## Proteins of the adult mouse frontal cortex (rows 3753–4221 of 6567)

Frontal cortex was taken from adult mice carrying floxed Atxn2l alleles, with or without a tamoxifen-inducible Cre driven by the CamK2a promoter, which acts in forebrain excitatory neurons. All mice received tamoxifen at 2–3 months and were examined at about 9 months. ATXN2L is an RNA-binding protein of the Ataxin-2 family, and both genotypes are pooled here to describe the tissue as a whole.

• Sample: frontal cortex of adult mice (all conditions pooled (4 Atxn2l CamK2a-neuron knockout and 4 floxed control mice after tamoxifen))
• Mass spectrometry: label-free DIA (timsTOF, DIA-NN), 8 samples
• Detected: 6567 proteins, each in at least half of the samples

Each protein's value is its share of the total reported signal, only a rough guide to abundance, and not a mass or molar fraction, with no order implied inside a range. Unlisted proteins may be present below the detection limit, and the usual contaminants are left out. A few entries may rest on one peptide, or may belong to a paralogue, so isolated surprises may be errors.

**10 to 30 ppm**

| gene name | name | matched species |
| --- | --- | --- |
| ABCA2 |  |  |
| ABCB5 |  |  |
| ABCG2 |  |  |
| ABHD17B |  |  |
| ABHD4 |  |  |
| ABTB3 |  |  |
| ACHE |  |  |
| ADAR |  |  |
| ADHFE1 |  |  |
| ADI1 |  |  |
| AGO3 |  |  |
| AGPS |  |  |
| AIF1L |  |  |
| AKAP8L |  |  |
| ALDH9A1 |  |  |
| ALG9 |  |  |
| ANAPC7 |  |  |
| ANKIB1 |  |  |
| ANKRD13A |  |  |
| ANKRD34B |  |  |
| ANKS1A |  |  |
| ANO3 |  |  |
| ANXA1 |  |  |
| AP3B1 |  |  |
| ARAF |  |  |
| ARAP2 |  |  |
| ARFIP1 |  |  |
| ARHGAP12 |  |  |
| ARHGAP33 |  |  |
| ARHGEF17 |  |  |
| ARHGEF4 |  |  |
| ARHGEF6 |  |  |
| ARMC6 |  |  |
| ARPC1B |  |  |
| ARRB2 |  |  |
| ASIC2 |  |  |
| ATAT1 |  |  |
| ATG12 |  |  |
| ATG4B |  |  |
| ATP1B3 |  |  |
| ATP6AP2 |  |  |
| ATP6V1C2 |  |  |
| ATP8A2 |  |  |
| ATRNL1 |  |  |
| BAG2 |  |  |
| BAX |  |  |
| BBS2 |  |  |
| BCAR1 |  |  |
| BCKDK |  |  |
| BCL7A |  |  |
| BCS1L |  |  |
| BDNF |  |  |
| BET1 |  |  |
| BLTP1 |  |  |
| BLTP3B |  |  |
| BNIP1 |  |  |
| BOK |  |  |
| BPTF |  |  |
| BRINP2 |  |  |
| C11orf54 |  |  |
| C11orf96 |  |  |
| C3 |  |  |
| CA10 |  |  |
| CAMK2N2 |  |  |
| CAPG |  |  |
| CBLB |  |  |
| CBS |  |  |
| CC2D1A |  |  |
| CCDC91 |  |  |
| CCNT1 |  |  |
| CD2AP |  |  |
| CDC23 |  |  |
| CDC40 |  |  |
| CDH8 |  |  |
| CDK9 |  |  |
| CDR2L |  |  |
| CELSR2 |  |  |
| CHN1 |  |  |
| CHRM3 |  |  |
| CLIC5 |  |  |
| CLMP |  |  |
| CLSTN3 |  |  |
| CMBL |  |  |
| CMC2 |  |  |
| CMTM4 |  |  |
| CMTR1 |  |  |
| CNOT10 |  |  |
| COG3 |  |  |
| COG4 |  |  |
| COL6A3 |  |  |
| COMMD1 |  |  |
| CP |  |  |
| CPNE3 |  |  |
| CPSF3 |  |  |
| CRABP1 |  |  |
| CTDP1 |  |  |
| CTIF |  |  |
| CUTA |  |  |
| CUX1 |  |  |
| DAB1 |  |  |
| DCAF11 |  |  |
| DDA1 |  |  |
| DDHD2 |  |  |
| DDRGK1 |  |  |
| DDX21 |  |  |
| DENND11 |  |  |
| DEPDC5 |  |  |
| DEPTOR |  |  |
| DHX29 |  |  |
| DIAPH2 |  |  |
| DIDO1 |  |  |
| DIS3L2 |  |  |
| DMAC2 |  |  |
| DNAJC10 |  |  |
| DNAJC2 |  |  |
| DOCK1 |  |  |
| DOCK10 |  |  |
| DPP9 |  |  |
| DSCAML1 |  |  |
| DTNB |  |  |
| DYNC2LI1 |  |  |
| DZIP3 |  |  |
| ECHDC1 |  |  |
| EEPD1 |  |  |
| ELAPOR2 |  |  |
| ELP2 |  |  |
| ELP4 |  |  |
| EPB41L4B |  |  |
| EPS8 |  |  |
| EPS8L2 |  |  |
| ERGIC3 |  |  |
| ERLEC1 |  |  |
| ERLIN1 |  |  |
| EVI5 |  |  |
| Fam110b | Protein FAM110B | Sylvia atricapilla |
| Fam117b | F117B protein | Callaeas wilsoni |
| FAM210A | Family with sequence similarity 210 member A | Pelodiscus sinensis |
| FAM219A | Protein FAM219A isoform X2 | Astyanax mexicanus |
| FAM50A |  |  |
| FBLL1 |  |  |
| FBXO42 |  |  |
| FCSK |  |  |
| FHOD3 |  |  |
| FRY |  |  |
| FRYL |  |  |
| FXN |  |  |
| GABRA3 |  |  |
| GABRB1 |  |  |
| GALK1 |  |  |
| GAS2 |  |  |
| GATB |  |  |
| GDPD1 |  |  |
| GET4 |  |  |
| GFRA1 |  |  |
| GGPS1 |  |  |
| GHITM |  |  |
| GIT2 |  |  |
| GOLGA5 |  |  |
| GOLGB1 |  |  |
| GOSR2 |  |  |
| GPALPP1 |  |  |
| GPR162 |  |  |
| GPSM2 |  |  |
| GTF2B |  |  |
| HADH |  |  |
| HAPLN2 |  |  |
| HDAC4 |  |  |
| HDGFL2 |  |  |
| HMBS |  |  |
| HS2ST1 |  |  |
| IFT74 |  |  |
| IFT81 |  |  |
| IGLON5 |  |  |
| IL1RAPL1 |  |  |
| INPPL1 |  |  |
| INTS1 |  |  |
| INTS3 |  |  |
| IPO11 |  |  |
| ISLR2 |  |  |
| ISY1 |  |  |
| ITGA1 |  |  |
| ITGA7 |  |  |
| ITGB2 |  |  |
| JPH1 |  |  |
| JPH3 |  |  |
| KCNC1 |  |  |
| KCNC3 |  |  |
| KCNH1 |  |  |
| KCNJ6 |  |  |
| KCNQ3 |  |  |
| KDSR |  |  |
| KIAA1191 | KIAA1191 isoform 8 | Pongo abelii |
| KIF13B |  |  |
| KLHDC2 |  |  |
| KRR1 |  |  |
| LAMA4 |  |  |
| LAMP1 |  |  |
| LAMP5 |  |  |
| LARP4B |  |  |
| LARP6 |  |  |
| LEMD2 |  |  |
| LIMK1 |  |  |
| LMTK3 |  |  |
| LNPEP |  |  |
| LRBA |  |  |
| LRCH2 |  |  |
| LRFN5 |  |  |
| LRP8 |  |  |
| LRRC40 |  |  |
| LRRC49 |  |  |
| LRRC4C |  |  |
| LRRC8D |  |  |
| LRRTM1 |  |  |
| LRRTM4 |  |  |
| LRSAM1 |  |  |
| LSM14B |  |  |
| LSM6 |  |  |
| LYN |  |  |
| LZTS1 |  |  |
| MAIP1 |  |  |
| MAK16 |  |  |
| MAOA |  |  |
| MAP2K5 |  |  |
| MAP4K2 |  |  |
| MAP4K5 |  |  |
| MAPK8 |  |  |
| MAPKAPK5 |  |  |
| MAST1 |  |  |
| MAZ |  |  |
| MBLAC2 |  |  |
| MCF2L |  |  |
| MFSD6 |  |  |
| MIB1 |  |  |
| MKLN1 |  |  |
| MLIP |  |  |
| MLLT11 |  |  |
| MMAB |  |  |
| MOG |  |  |
| MOGS |  |  |
| MRPL1 |  |  |
| MRPL13 |  |  |
| MRPL49 |  |  |
| MRPS21 |  |  |
| MRPS35 |  |  |
| MRS2 |  |  |
| MTMR6 |  |  |
| MTSS2 |  |  |
| MYCBP |  |  |
| MYG1 |  |  |
| MYO1C |  |  |
| MYO9A |  |  |
| MZT1 |  |  |
| N4BP1 |  |  |
| NAA25 |  |  |
| NAA38 |  |  |
| NAB2 |  |  |
| NACC1 |  |  |
| NAPEPLD |  |  |
| NAT14 |  |  |
| NAV3 |  |  |
| NCOA7 |  |  |
| NDUFAF7 |  |  |
| NPEPL1 |  |  |
| NPY |  |  |
| NRG2 |  |  |
| NRIP3 |  |  |
| NRP1 |  |  |
| NTMT1 |  |  |
| NTNG1 |  |  |
| NUAK1 |  |  |
| NUDCD3 |  |  |
| NUDT15 |  |  |
| NUP133 |  |  |
| NUP35 |  |  |
| NUP54 |  |  |
| NUP85 |  |  |
| OSBPL11 |  |  |
| OSBPL2 |  |  |
| OSTC |  |  |
| OTUD7B |  |  |
| PALD1 |  |  |
| PAPSS2 |  |  |
| PBRM1 |  |  |
| PCDHAC2 |  |  |
| PCM1 |  |  |
| PCYT1B |  |  |
| PDCL3 |  |  |
| PDE5A |  |  |
| PDS5A |  |  |
| PELP1 |  |  |
| PEX11B |  |  |
| PGAP1 |  |  |
| PHACTR2 |  |  |
| PHKA2 |  |  |
| PHOSPHO1 |  |  |
| PIK3CA |  |  |
| PLCD3 |  |  |
| PLEKHA2 |  |  |
| PLEKHA6 |  |  |
| PLPP3 |  |  |
| PLPPR2 |  |  |
| PLRG1 |  |  |
| PODXL |  |  |
| POLB |  |  |
| POLD1 |  |  |
| POLR1C |  |  |
| POLR2G |  |  |
| POMGNT2 |  |  |
| PPM1B |  |  |
| PPP1R10 |  |  |
| PPP1R16B |  |  |
| PPP4C |  |  |
| PRCC |  |  |
| PREB |  |  |
| PRKAB1 |  |  |
| PRKG1 |  |  |
| PRNP |  |  |
| PRPF38B |  |  |
| PRPF40B |  |  |
| PRUNE1 |  |  |
| PTAR1 |  |  |
| PTPN3 |  |  |
| RAB1B |  |  |
| RAB9A |  |  |
| RAF1 |  |  |
| RANBP6 |  |  |
| RASA2 |  |  |
| RASGEF1A |  |  |
| RB1CC1 |  |  |
| RBM10 |  |  |
| RBM45 |  |  |
| RBX1 |  |  |
| RDH13 |  |  |
| RFK |  |  |
| RHOT2 |  |  |
| RIMOC1 |  |  |
| RLBP1 |  |  |
| Rnf113a | Ring finger protein 113A1 | Peromyscus maniculatus |
| RNF141 |  |  |
| RNF20 |  |  |
| RPL22L1 |  |  |
| RPL37 |  |  |
| RPS28 |  |  |
| RSRC1 |  |  |
| RSRC2 |  |  |
| S100A4 |  |  |
| SARM1 |  |  |
| SASH1 |  |  |
| SCAPER |  |  |
| SCN3A |  |  |
| SCOC |  |  |
| SDF2 |  |  |
| SDR39U1 |  |  |
| SEC16A |  |  |
| SEC23B |  |  |
| SELENBP1 |  |  |
| SEMA4D |  |  |
| SEPHS1 |  |  |
| SEPHS2 |  |  |
| SEPSECS |  |  |
| SERPINB9 |  |  |
| SERPINE2 |  |  |
| SERPINI1 |  |  |
| SH3RF1 |  |  |
| SIPA1L3 |  |  |
| SKIC2 |  |  |
| SLAIN1 |  |  |
| SLC24A4 |  |  |
| SLC38A3 |  |  |
| SLITRK3 |  |  |
| SMAD1 |  |  |
| SMARCA4 |  |  |
| SMDT1 |  |  |
| SMPD1 |  |  |
| SMYD3 |  |  |
| SMYD5 |  |  |
| SNCG |  |  |
| SNIP1 |  |  |
| SNTB1 |  |  |
| SNUPN |  |  |
| SNX10 |  |  |
| SNX19 |  |  |
| SNX25 |  |  |
| SNX7 |  |  |
| SNX9 |  |  |
| SPHKAP |  |  |
| SPRYD3 |  |  |
| SSU72 |  |  |
| STAG1 |  |  |
| STAM2 |  |  |
| STAT1 |  |  |
| STRADB |  |  |
| STRIP2 |  |  |
| STX3 |  |  |
| SUMF2 |  |  |
| SUOX |  |  |
| SUPT4H1 |  |  |
| SUPV3L1 |  |  |
| TAB1 |  |  |
| TAF5L |  |  |
| TAOK3 |  |  |
| TAPT1 |  |  |
| TARS3 |  |  |
| TATDN1 |  |  |
| TAX1BP3 |  |  |
| TBC1D10A |  |  |
| TBC1D22B |  |  |
| TBC1D4 |  |  |
| TBC1D5 |  |  |
| TBC1D9B |  |  |
| TBCC |  |  |
| TBCD |  |  |
| TBL1XR1 |  |  |
| TDRD3 |  |  |
| TFE3 |  |  |
| TGFB1I1 |  |  |
| THOC1 |  |  |
| THOC2 |  |  |
| TLNRD1 |  |  |
| TMEM214 | Transmembrane protein 214 | Coturnix japonica |
| TMSB4X |  |  |
| TNIP1 |  |  |
| TOM1L1 |  |  |
| TOP2A |  |  |
| TPH2 |  |  |
| TRAPPC1 |  |  |
| TRAPPC14 |  |  |
| TRAPPC4 |  |  |
| TRIM33 |  |  |
| TRIP11 |  |  |
| TRPV2 |  |  |
| TRRAP |  |  |
| TSC2 |  |  |
| TSC22D2 |  |  |
| TUBGCP4 |  |  |
| UBAP2 |  |  |
| UBE4A |  |  |
| UBL7 |  |  |
| UBR2 |  |  |
| UBR3 |  |  |
| UBTD2 |  |  |
| UBXN2B |  |  |
| UCKL1 |  |  |
| UMPS |  |  |
| Unc119b | U119B protein | Oxylabes madagascariensis |
| USP10 |  |  |
| USP31 |  |  |
| USP48 |  |  |
| VAMP3 |  |  |
| VCAM1 |  |  |
| VKORC1 |  |  |
| VPS18 |  |  |
| VPS39 |  |  |
| WDR41 |  |  |
| WDR59 |  |  |
| WWOX |  |  |
| XPO5 |  |  |
| XXYLT1 |  |  |
| YTHDC1 |  |  |
| ZBTB7A |  |  |
| ZDHHC9 |  |  |
| ZEB2 |  |  |
| ZER1 |  |  |
| ZFYVE9 |  |  |
| ZMAT2 |  |  |
| ZMAT4 |  |  |
| ZNF385A | Zinc finger protein 385A | Capra hircus |
| ZSWIM8 |  |  |
| ZW10 |  |  |